== ABCC4 ATP-binding cassette sub-family C member 4, Homo sapiens (entries 1 to 294 of 589) ==

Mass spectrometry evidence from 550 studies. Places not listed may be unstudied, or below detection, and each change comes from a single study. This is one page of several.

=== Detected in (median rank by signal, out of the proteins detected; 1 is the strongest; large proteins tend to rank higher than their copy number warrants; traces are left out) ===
• tonsil — no. 120 of 5000 (1 study)
• proximal tubular epithelial cells — no. 210 of 6400 (1 study)
• MRC-5 cells — no. 510 of 5900 (1 study)
• MRC-5 cells (Homo sapiens with Simian adenovirus Y25 with Severe acute respiratory syndrome coronavirus 2) — no. 650 of 5900 (1 study)
• iPSC-derived microglia — no. 780 of 6700 (2 studies, 330 to 1200)
• cancer-associated fibroblasts — no. 790 of 6700 (2 studies, 510 to 1100)
• blood — no. 580 of 3400 (1 study)
• adipose tissue mast cells — no. 550 of 3000 (1 study)
• A549 cells (Homo sapiens with Simian adenovirus Y25 with Severe acute respiratory syndrome coronavirus 2) — no. 830 of 6400 (1 study)
• A549-hACE2 cells — no. 870 of 6700 (1 study)
• A549-hACE2 cells (Homo sapiens with Severe acute respiratory syndrome coronavirus 2) — no. 890 of 6700 (1 study)
• hepatocyte-like cells — no. 670 of 3300 (1 study)
• iPSC-derived retinal pigment epithelium — no. 1100 of 7600 (1 study)
• A549 cells (Homo sapiens with Human adenovirus C serotype 5) — no. 930 of 5600 (1 study)
• infected red blood cells (Plasmodium falciparum with Homo sapiens) — no. 540 of 1900 (1 study)
• bladder cancer cell lines — no. 890 of 4900 (1 study)
• TEX cells — no. 1100 of 6800 (1 study)
• 143B cells — no. 880 of 4500 (1 study)
• kidney tubular epithelial cells — no. 1300 of 9200 (1 study)
• SW1710 cells — no. 720 of 2500 (1 study)
• skin-derived mast cells — no. 930 of 4100 (1 study)
• LNCaP cells — no. 1000 of 5000 (6 studies, 260 to 1500)
• renal proximal tubular epithelial cells — no. 1300 of 7500 (1 study)
• renal proximal tubular epithelial cells (Homo sapiens with BK polyomavirus) — no. 1300 of 7500 (1 study)
• A673 cells — no. 1200 of 6300 (1 study)
• A-498 cells — no. 1300 of 7400 (1 study)
• platelets — no. 910 of 3300 (6 studies, 320 to 1200)
• mesangial cells — no. 1300 of 6800 (1 study)
• cytotrophoblast progenitor cells — no. 890 of 2900 (1 study)
• SET-2 cells — no. 1300 of 5900 (1 study)
• blood platelets — no. 860 of 2600 (4 studies, 350 to 1200)
• hepatic stellate cells — no. 1400 of 6400 (1 study)
• induced hepatocytes — no. 1300 of 5900 (1 study)
• kidney tubulointerstitium — no. 1500 of 6800 (1 study)
• skin mast cells — no. 990 of 2900 (1 study)
• fibroblasts (Homo sapiens with Murine respirovirus) — no. 1600 of 7300 (1 study)
• D283 Med cells — no. 1800 of 9600 (1 study)
• trophectoderm stem cells — no. 1000 of 3000 (1 study)
• HMy2.C1R cells — no. 1700 of 7700 (1 study)
• H4 cells — no. 1400 of 5100 (1 study)
• hepatic progenitor cells — no. 1100 of 3400 (1 study)
• MEG-01 cells — no. 1600 of 7300 (2 studies, 1600 to 1700)
• prostate cancer organoids — no. 1700 of 7100 (1 study)
• valve interstitial cells — no. 1800 of 7600 (1 study)
• NB1 cells — no. 1900 of 8300 (2 studies, 880 to 2900)
• tear fluid — no. 1100 of 2600 (2 studies, 790 to 1300)
• A549 cells (Homo sapiens with Influenza A virus) — no. 1800 of 7100 (4 studies, 1500 to 3300)
• COR-L24 cells — no. 2000 of 8500 (1 study)
• retinal pigment epithelium — no. 1800 of 7100 (1 study)
• coronary artery smooth muscle cells — no. 1400 of 4000 (1 study)
• HEL92.1.7 cells — no. 1700 of 5800 (1 study)
• KGN cells — no. 1500 of 4100 (1 study)
• tumor pericytes — no. 1700 of 5600 (1 study)
• VCaP cells — no. 1800 of 6300 (2 studies, 1100 to 2500)
• UM-UC-3 cells — no. 1500 of 4100 (2 studies, 1000 to 2000)
• NALM-6 cells — no. 2100 of 8100 (1 study)
• MEL202 R625G-DEG cells — no. 2100 of 7900 (1 study)
• fibroblasts — no. 2000 of 7300 (3 studies, 1600 to 2900)
• A549-ACE2 cells (Homo sapiens with Severe acute respiratory syndrome coronavirus 2) — no. 1900 of 6000 (2 studies, 880 to 2900)
• occipital artery — no. 1600 of 4200 (1 study)
• TIG-3 cells — no. 2000 of 6700 (1 study)
• GSC456 glioblastoma stem cells — no. 2100 of 7000 (1 study)
• Flp-In T-REx 293 cells — no. 2300 of 8300 (1 study)
• A549-ACE2 cells — no. 1900 of 6000 (2 studies, 810 to 3100)
• prostate tumor orthograft (Homo sapiens with Mus musculus) — no. 1300 of 2700 (1 study)
• KBM-7 cells — no. 2200 of 7500 (1 study)
• ARPE-19 cells — no. 2100 of 6600 (2 studies, 960 to 3200)
• A549 cells (Homo sapiens with Influenza B virus) — no. 1900 of 5300 (1 study)
• OVSAHO cells — no. 1800 of 5000 (1 study)
• fibroblasts (Homo sapiens with Human betaherpesvirus 5) — no. 2200 of 6900 (1 study)
• ME-1 cells — no. 2100 of 5800 (1 study)
• cancer cell lines — no. 2200 of 6600 (1 study)
• A549 cells — no. 2200 of 6500 (24 studies, middle half 1600 to 2700)
• HL-60 cells — no. 2100 of 5700 (3 studies, 1500 to 3200)
• placenta barrier model — no. 2300 of 7000 (1 study)
• patient-derived tumoroids — no. 2300 of 6600 (1 study)
• HT-29 cells — no. 2400 of 7500 (5 studies, 1000 to 3000)
• UT-7 cells — no. 2200 of 5900 (1 study)
• kidney cortex — no. 2300 of 6200 (1 study)
• BT-549 cells — no. 2500 of 7500 (1 study)
• ovarian clear cell carcinoma cells — no. 2300 of 6100 (1 study)
• nasal mucosa — no. 1800 of 4000 (1 study)
• lentoid bodies — no. 2800 of 8700 (1 study)
• HFFF-TERT fibroblasts (Homo sapiens with Human betaherpesvirus 5) — no. 2500 of 7000 (2 studies, 2200 to 2700)
• NCI-H660 cells — no. 2900 of 9500 (1 study)
• T-REx-293 cells — no. 2500 of 7100 (2 studies, 2100 to 3000)
• granulosa cells — no. 2100 of 4600 (3 studies, 1900 to 2600)
• pancreas — no. 2200 of 5500 (2 studies, 1900 to 2600)
• WI-38 cells — no. 1500 of 2500 (1 study)
• iPSC-derived astrocytes — no. 2500 of 6800 (3 studies, 2300 to 4700)
• RKO cells — no. 2600 of 7100 (4 studies, 1600 to 4200)
• KCNR cells — no. 2900 of 8700 (1 study)
• differentiated neural progenitor cells — no. 2400 of 5900 (1 study)
• Caco-2 cells (Homo sapiens with Severe acute respiratory syndrome coronavirus 2) — no. 2200 of 5100 (4 studies, 1900 to 3400)
• SUM159PT cells — no. 2500 of 6400 (2 studies, 2300 to 2700)
• temporal artery — no. 2000 of 4200 (1 study)
• astrocytes — no. 2400 of 5600 (1 study)
• hTERT RPE-1 cells — no. 2700 of 7100 (1 study)
• HCT116 cells — no. 2600 of 6700 (18 studies, middle half 2300 to 3300)
• SK-MEL-28 cells — no. 3400 of 11000 (1 study)
• HLE-B3 cells — no. 2200 of 4600 (1 study)
• HEK293 Flp-In cells — no. 3000 of 8400 (1 study)
• astrocytes (Homo sapiens with Severe acute respiratory syndrome coronavirus 2) — no. 2500 of 5600 (1 study)
• KM12 cells — no. 2700 of 6700 (1 study)
• Caco-2 cells — no. 2600 of 5900 (2 studies, 1700 to 3500)
• SK-OV-3 cells — no. 2300 of 4900 (2 studies, 1800 to 2800)
• HFF-1 cells — no. 2800 of 7200 (2 studies, 2800 to 2900)
• cultured breast cell line — no. 2800 of 6900 (1 study)
• astrocytes (Homo sapiens with Human immunodeficiency virus 1 with Severe acute respiratory syndrome coronavirus 2) — no. 2500 of 5600 (1 study)
• JJN-3 cells — no. 3100 of 8400 (1 study)
• prostate — no. 1700 of 2500 (3 studies, 1300 to 2400)
• BE(2)-C cells — no. 3000 of 7400 (1 study)
• U1 cells (Homo sapiens with Human immunodeficiency virus 1) — no. 2800 of 6400 (1 study)
• SNU-387 cells — no. 2800 of 6300 (2 studies, 1700 to 3800)
• mesenchymal stem cells — no. 2900 of 7200 (2 studies, 2300 to 3600)
• U-87 MG cells — no. 2600 of 5700 (2 studies, 1900 to 3300)
• SU.86.86 cells — no. 3100 of 7900 (1 study)
• KM12C cells — no. 2900 of 6800 (1 study)
• A375 cells — no. 2900 of 7000 (6 studies, 1700 to 4200)
• Huh7 cells (Homo sapiens with MERS coronavirus) — no. 2900 of 6900 (1 study)
• pleura — no. 2600 of 5500 (1 study)
• Mast97 cells — no. 3300 of 8700 (1 study)
• SW620 cells — no. 3000 of 6800 (3 studies, 2700 to 3000)
• articular chondrocytes — no. 3100 of 7200 (1 study)
• cultured cancer cells — no. 3300 of 8300 (1 study)
• SaOS-2 cells — no. 3000 of 7000 (1 study)
• SW480 cells — no. 3200 of 7900 (5 studies, 2700 to 4400)
• N/TERT-1 keratinocytes — no. 3000 of 6900 (1 study)
• HEK293 cells — no. 3100 of 7100 (26 studies, middle half 2700 to 3900)
• kidney — no. 2500 of 4500 (3 studies, 1700 to 3700)
• HCT-15 cells — no. 2700 of 5400 (1 study)
• PLB-985 cells — no. 2800 of 5900 (1 study)
• K562 cells — no. 3100 of 7000 (14 studies, middle half 1900 to 4000)
• prostate cancer cells — no. 2800 of 5500 (2 studies, 850 to 4700)
• olfactory bulb — no. 2200 of 3300 (1 study)
• HaCaT cells (Homo sapiens with Human alphaherpesvirus 1) — no. 2800 of 5800 (1 study)
• K029A cells — no. 3000 of 6600 (1 study)
• LS180 cells — no. 3900 of 11000 (1 study)
• peripheral blood mononuclear cells — no. 3000 of 6300 (3 studies, 960 to 3300)
• HT-1080 cells — no. 3600 of 8500 (2 studies, 3500 to 3600)
• DLD-1 cells — no. 2900 of 5600 (6 studies, 1200 to 3700)
• 1BR3-hTERT cells — no. 3300 of 7400 (1 study)
• SNU-423 cells — no. 3100 of 6600 (1 study)
• dermal fibroblasts — no. 3000 of 5900 (5 studies, 2600 to 3500)
• endothelial colony forming cells — no. 3600 of 8300 (1 study)
• lung — no. 3700 of 8800 (3 studies, 3100 to 3900)
• HaCaT cells — no. 3600 of 8400 (3 studies, 2900 to 3900)
• dermal microvascular endothelial cells — no. 3200 of 6700 (2 studies, 3000 to 3400)
• HEL cells — no. 2900 of 5500 (1 study)
• MDA-MB-231 cells — no. 3100 of 6300 (12 studies, middle half 2700 to 3600)
• A549-ACE2 cells (Homo sapiens with Severe acute respiratory syndrome-related coronavirus) — no. 3000 of 5700 (1 study)
• Huh7 cells (Homo sapiens with SARS coronavirus) — no. 3200 of 6500 (1 study)
• gingival fibroblasts (Homo sapiens with Human alphaherpesvirus 1) — no. 2800 of 5200 (1 study)
• T24 cells — no. 3500 of 7700 (2 studies, 2700 to 4200)
• glioma stem cells — no. 3300 of 7000 (3 studies, 2500 to 5900)
• kidney tubules — no. 2800 of 5000 (1 study)
• HFF-1 cells (Homo sapiens with Human betaherpesvirus 5) — no. 2800 of 5100 (1 study)
• SKOV3-IP1 cells — no. 3100 of 6300 (1 study)
• glioblastoma cells — no. 3300 of 6800 (4 studies, 2200 to 5300)
• Hep3B2.1-7 cells — no. 3200 of 6600 (1 study)
• Panc-1 cells — no. 3200 of 6600 (5 studies, 2300 to 4000)
• blood outgrowth endothelial cells — no. 3700 of 8300 (1 study)
• MCF10A cells — no. 3400 of 7200 (5 studies, 3200 to 4600)
• IGROV1 cells — no. 2900 of 5200 (1 study)
• Hs 578T cells — no. 3100 of 5800 (1 study)
• H1299 cells — no. 3500 of 7500 (2 studies, 3100 to 3900)
• synovial membrane — no. 3400 of 7000 (1 study)
• U-937 cells — no. 3200 of 6100 (4 studies, 2900 to 3700)
• HFF cells infected with parasites (Toxoplasma gondii with Homo sapiens) — no. 2600 of 4000 (1 study)
• U2OS cells — no. 3400 of 6700 (9 studies, middle half 2500 to 4200)
• JHOC-5 cells — no. 3400 of 6900 (2 studies, 2900 to 3900)
• substantia nigra — no. 3000 of 5200 (1 study)
• colorectal tumor — no. 3700 of 8000 (2 studies, 2600 to 4800)
• Kasumi-1 cells — no. 3000 of 5200 (2 studies, 2300 to 3600)
• SCaBER cells — no. 3000 of 5400 (1 study)
• lung endothelial cells — no. 3800 of 8500 (1 study)
• HMC3 cells — no. 3800 of 8100 (2 studies, 3600 to 3900)
• OCI-AML2 cells — no. 2800 of 4400 (1 study)
• Capan-2 cells — no. 2900 of 4900 (1 study)
• KYSE-270 cells — no. 3800 of 8300 (1 study)
• neural progenitor cells — no. 3700 of 7500 (2 studies, 3400 to 3900)
• A431 cells — no. 3800 of 8000 (2 studies, 2300 to 5300)
• HFFF2 cells — no. 3500 of 6700 (1 study)
• MNT-1 cells — no. 3200 of 5800 (2 studies, 2200 to 4300)
• Huh7 cells — no. 3600 of 7200 (7 studies, 1100 to 5000)
• bile duct — no. 2900 of 4600 (1 study)
• HUVEC — no. 3700 of 7500 (4 studies, 2500 to 4300)
• pancreatic tumor — no. 3900 of 8200 (2 studies, 3200 to 4600)
• HFFF-TERT fibroblasts (Homo sapiens with human cytomegalovirus) — no. 3200 of 5800 (1 study)
• pancreatic cancer cells — no. 3600 of 7000 (2 studies, 3500 to 3600)
• HEK293T cells — no. 3400 of 6400 (21 studies, middle half 2500 to 3700)
• 1321N1 cells — no. 4400 of 11000 (1 study)
• Flp-In 293 cells — no. 3700 of 7700 (1 study)
• THP-1 macrophages (Homo sapiens with Vaccinia virus) — no. 3600 of 7200 (1 study)
• PNT1A cells — no. 3100 of 5300 (1 study)
• KM12L4a cells — no. 3200 of 5600 (1 study)
• foreskin fibroblasts — no. 3600 of 7200 (1 study)
• tumor — no. 3400 of 6200 (1 study)
• hESC-derived organoids — no. 3600 of 7200 (1 study)
• MFM223 and MDA-MB-231 cells — no. 3600 of 6900 (1 study)
• colorectal cancer organoids — no. 3400 of 6300 (2 studies, 3100 to 3700)
• DU145 cells — no. 3400 of 6200 (2 studies, 3000 to 3800)
• cardiac endothelial cells — no. 4000 of 8400 (1 study)
• A549 cells (Homo sapiens with Severe acute respiratory syndrome coronavirus 2) — no. 3000 of 4500 (3 studies, 2200 to 3200)
• aortic endothelial cells — no. 4100 of 8600 (1 study)
• MAST109 cells — no. 4100 of 8700 (1 study)
• SD-1 cells — no. 3300 of 5700 (1 study)
• AGS cells — no. 3200 of 5300 (3 studies, 2900 to 3600)
• HK-2 cells — no. 3000 of 4600 (2 studies, 2900 to 3100)
• brain endothelial cells — no. 4100 of 8500 (1 study)
• MDA-MB-231-LM2 cells — no. 3300 of 5600 (1 study)
• IMR-90 cells — no. 3900 of 7500 (1 study)
• MCF7 cells — no. 4000 of 8000 (4 studies, 1900 to 4600)
• pericytes (Homo sapiens with Severe acute respiratory syndrome coronavirus 2) — no. 3600 of 6500 (1 study)
• T2 cells — no. 3100 of 4700 (1 study)
• Calu-3 cells — no. 3800 of 7400 (1 study)
• liver endothelial cells — no. 4100 of 8400 (1 study)
• Huh7 cells (Homo sapiens with Severe acute respiratory syndrome coronavirus 2) — no. 3900 of 7600 (1 study)
• PSN1 cells — no. 4200 of 8900 (1 study)
• LNCaP AI cells — no. 3700 of 6700 (1 study)
• LM2 cells — no. 3900 of 7400 (1 study)
• pericytes — no. 3600 of 6500 (1 study)
• cholangiocytes — no. 3900 of 7500 (1 study)
• THP-1 macrophages — no. 3800 of 7100 (1 study)
• umbilical vein endothelial cells — no. 3500 of 5900 (3 studies, 3400 to 3900)
• bone marrow mesenchymal stromal cells — no. 3500 of 5800 (1 study)
• iPSC-derived endothelial cells — no. 3700 of 6700 (1 study)
• kidney endothelial cells — no. 4200 of 8500 (1 study)
• testis — no. 3500 of 5700 (1 study)
• ES-2 cells — no. 3200 of 4800 (1 study)
• Jurkat cells — no. 4000 of 7500 (5 studies, 2800 to 6300)
• colon goblet cells — no. 3800 of 6800 (1 study)
• A2780 cells — no. 3700 of 6300 (2 studies, 3400 to 4000)
• LX-2 cells — no. 3900 of 7300 (2 studies, 3400 to 4400)
• trophectoderm-like cells — no. 4300 of 8600 (1 study)
• GAMG cells — no. 3800 of 7000 (2 studies, 3000 to 4700)
• 293T cells — no. 4100 of 7600 (1 study)
• cortical organoids — no. 3300 of 4800 (1 study)
• 293T cells (Homo sapiens with Severe acute respiratory syndrome coronavirus 2) — no. 4100 of 7600 (1 study)
• colon — no. 3600 of 5800 (2 studies, 2800 to 4400)
• cerebral organoids — no. 4000 of 7300 (2 studies, 3500 to 4600)
• iPSC-derived cortical neurons — no. 3200 of 4600 (1 study)
• MV4-11 cells — no. 4000 of 7000 (4 studies, 3700 to 5100)
• ML-2 cells — no. 3600 of 5800 (1 study)
• SIG-M5 cells — no. 3600 of 5800 (1 study)
• MDA-MB-468 cells — no. 4400 of 8800 (2 studies, 4300 to 4600)
• brain — no. 3800 of 6300 (1 study)
• osteosarcoma cells — no. 4000 of 7100 (1 study)
• pericytes (Homo sapiens with Human immunodeficiency virus 1 with Severe acute respiratory syndrome coronavirus 2) — no. 3900 of 6500 (1 study)
• synovial fibroblasts — no. 3700 of 6000 (1 study)
• SW1990 cells — no. 4000 of 7000 (1 study)
• MelJuSo cells — no. 3900 of 6700 (1 study)
• MM.1S cells — no. 4000 of 7100 (2 studies, 4000 to 4100)
• OV231 cells — no. 4100 of 7200 (1 study)
• embryonic stem cells — no. 4600 of 9000 (1 study)
• PC-3 cells — no. 4100 of 7200 (6 studies, 1400 to 5000)
• enteroids — no. 3900 of 6300 (1 study)
• SK-MEL-147 cells — no. 4400 of 8000 (1 study)
• H441 cells — no. 4300 of 7700 (2 studies, 3700 to 5000)
• BLM cells — no. 4300 of 7700 (1 study)
• LPS141 cells — no. 4500 of 8200 (1 study)
• 22Rv1 cells — no. 3500 of 5100 (1 study)
• giant cell tumor of bone cells — no. 4100 of 7000 (1 study)
• WM239A cells — no. 4200 of 7200 (1 study)
• OCI-AML5 cells — no. 3800 of 5900 (1 study)
• KM12SM cells — no. 4000 of 6700 (1 study)
• transplanted colon organoids — no. 4000 of 6700 (1 study)
• SH-SY5Y cells — no. 4600 of 8700 (7 studies, 2500 to 6100)
• induced neurons — no. 4400 of 7800 (2 studies, 3600 to 5100)
• head and neck squamous cell carcinoma tumor — no. 4800 of 9200 (1 study)
• skeletal muscle — no. 3500 of 5100 (1 study)
• HepG2 cells — no. 4500 of 8200 (5 studies, 3300 to 4700)
• craniopharyngioma — no. 3600 of 5300 (1 study)
• iPSC-derived astrocytes (Homo sapiens with JC polyomavirus) — no. 4300 of 7600 (1 study)
• DKFZ-BT66 cells — no. 3800 of 5700 (1 study)
• osteoblasts — no. 4200 of 7100 (1 study)
• ovarian tumor — no. 4500 of 8100 (2 studies, 4400 to 4700)
• MIA PaCa-2 cells — no. 4200 of 6900 (4 studies, 2900 to 4900)
• induced pluripotent stem cells — no. 4400 of 7700 (7 studies, 3300 to 5500)
• Calu-3 cells (Homo sapiens with Severe acute respiratory syndrome coronavirus 2) — no. 4300 of 7400 (2 studies, 3700 to 4900)
• peripheral blood leukemia cells — no. 3800 of 5800 (1 study)
• OVCAR-8 cells — no. 4100 of 6600 (1 study)
• MM6 cells — no. 3900 of 5900 (1 study)
• gastric cancer cell lines — no. 4400 of 7500 (1 study)
• NCI-H929 cells — no. 4700 of 8500 (1 study)
• bone marrow mesenchymal stem cells — no. 4300 of 7100 (1 study)
• CD34+ hematopoietic stem/progenitor cells — no. 4300 of 7000 (1 study)
• HAP1 cells — no. 4400 of 7200 (7 studies, 1400 to 5300)
• RC-K8 cells — no. 4600 of 7800 (1 study)
• exocrine pancreas — no. 4300 of 6700 (1 study)
• Mono-Mac-6 cells — no. 4000 of 6000 (1 study)
• metastatic pancreatic ductal adenocarcinoma tumor — no. 4400 of 7000 (1 study)
• Ishikawa cells — no. 4400 of 6800 (1 study)
• white matter — no. 4400 of 6900 (1 study)